Rattus norvegicus Pias4 – Pias4 protein

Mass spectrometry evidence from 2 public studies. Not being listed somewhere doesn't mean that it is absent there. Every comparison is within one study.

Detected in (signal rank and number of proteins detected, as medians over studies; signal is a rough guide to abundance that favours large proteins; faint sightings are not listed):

* testis; no. 3400 of 5600 (1 study)
* heart primordium; no. 4400 of 7200 (1 study)
* primitive heart tube; no. 4800 of 7100 (1 study)